== puml (Pummelig, isoform A) in Drosophila melanogaster [Q5U191] ==

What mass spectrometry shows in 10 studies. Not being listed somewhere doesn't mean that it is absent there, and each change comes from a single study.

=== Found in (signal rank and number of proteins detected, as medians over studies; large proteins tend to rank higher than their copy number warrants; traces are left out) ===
* S2R+ cells; rank 1100 of 4200 (1 study)
* midgut; rank 1700 of 2400 (1 study)
* larva; rank 2600 of 5100 (2 studies, 1800 to 3400)
* prepupa; rank 3100 of 6900 (1 study)
* head; rank 2700 of 5100 (2 studies, 2100 to 3200)
* testis; rank 3100 of 5700 (1 study)

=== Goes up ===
* POLγ exonuclease-deficient mtDNA mutator vs tamas wild-type control [fat body of third instar Drosophila melanogaster larvae]: 5.9x (n=4)
* P. entomophila infection (6 h) vs uninfected [dissected guts of adult male Drosophila melanogaster]: 1.6x (n=5)
* P. entomophila infection (16 h) vs uninfected [dissected guts of adult male Drosophila melanogaster]: 1.5x (n=5)
* P. entomophila infection (16 h) vs uninfected [dissected guts of adult female Drosophila melanogaster]: 1.9x (n=5)
* RpS3 heterozygous mutant vs wild type [wing imaginal discs of third-instar larvae of Drosophila melanogaster]: 2.4x (n=3)

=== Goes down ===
* salm knockdown vs wild type [indirect flight muscles of adult Drosophila melanogaster]: 1.9x (n=2)
* additional heterozygous Xrp1 M2-73 mutation vs RpS3 heterozygous mutant alone [wing imaginal discs of third-instar larvae of Drosophila melanogaster]: 2.2x (n=3)

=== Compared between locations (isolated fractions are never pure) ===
* jump muscle vs flight muscle [Drosophila melanogaster]: 3.3x lower (n=2)